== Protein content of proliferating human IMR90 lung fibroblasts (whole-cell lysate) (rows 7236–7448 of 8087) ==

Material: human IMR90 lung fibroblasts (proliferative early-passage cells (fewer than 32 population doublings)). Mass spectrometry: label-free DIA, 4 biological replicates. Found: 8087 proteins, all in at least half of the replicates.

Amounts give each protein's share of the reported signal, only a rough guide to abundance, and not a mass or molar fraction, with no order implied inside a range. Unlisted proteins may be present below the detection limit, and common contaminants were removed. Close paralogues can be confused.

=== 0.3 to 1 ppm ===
ABCD4
ACADS
AFM
AGTPBP1
ALKBH8
AMACR
ARHGAP42
ARID4B
ARMC5
ASAP3
ATXN7
BACE2
BIRC5
BLM
CACTIN
CC2D2A
CCDC102A
CCDC32
CCDC61
CD99L2
CDCA7L
CDCP1
CENPE
CEP104
CEP120
CEP350
COL13A1
COQ3
CRBN
CRYL1
CTDSP2
CWF19L2
DDX11
DDX59
DIPK1A
EEF2KMT/FAM86B1
EMC9
ENOSF1
FBXW2
FERMT1
GAS2L3
GRPEL2
HMGXB4
HSPBAP1
HUS1
ISG20L2
ITGA11
ITPKC
KPTN
LETMD1
LRP11
LRRC17
LTBP3
LYRM2
LYZ
MAP3K3
MCRS1
MCTP2
MED28
MPV17L2
MRM1
MUS81
NCCRP1
NLK
NPR3
NPRL3
NSUN4
OSBPL6
PBX1
PHETA2
PIGB
PLEKHG5
PMS2
POLR3K
POMGNT2
RASSF1
RCCD1
RNF130
ROR2
RYBP
SAMD11
SDCCAG8
SLC26A6
SLC37A4
SNX13
SPEG
SURF2
TAF8
TAF9B
TBC1D1
TBC1D20
TLK1
TMEM39B
TRIM27
TRIM41
TRIM46
TRPS1
USP3
USP35
VWA5A
XRCC3
ZBED1
ZBTB40
ZFP90
ZNF280D
ZNF445
ZZZ3

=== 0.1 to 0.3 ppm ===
ALDH3B1
AMMECR1
ANAPC16
AP3S2
AP5B1
ARV1
ATG4C
BICRA
BLOC1S2
BLZF1
C2CD2
CARD6
CDCA5
CEBPD
CEP20
CEP44
CFAP410
CHFR
CIBAR1
CKAP2L
CMC2
CNTROB
COQ7
CRTC3
DENND4A
DENND6A
DIS3L
DMWD
DYNC2LI1
FAAP100
FAM171A2
FAM210A
FOXO3
GDAP1
INO80
ITFG2
ITPK1
KCNAB2
KCNK2
KDM5A
KLC3
KMT5A
KXD1
LATS2
LIN7A
MBD4
MBIP
MED13
MEGF8
MGA
MKRN1
MMS22L
MON1A
PABIR1
PAN2
PGGHG
PIAS1
POGK
PPP1R11
PPTC7
PROSER1
PSEN2
PSG4
QSER1
R3HCC1L
R3HDM1
RAD51C
RERE
RNPC3
SAMD9L
SAPCD2
SASS6
SDHAF2
SEMA3F
SERAC1
SEZ6L2
SGCE
SLC25A28
SLC35A5
SMIM12
SMIM13
SMIM8
SPATA2
SPICE1
ST6GALNAC4
SYTL4
TADA1
TBC1D12
TCAF2
THEM4
TLE3
TMEM101
TMEM126B
TMEM39A
TMEM44
TRAF3
TRIM62
TTC3
TWNK
USP20
USP38
USP6NL
VCAM1
VEGFC
WWC3
ZNF771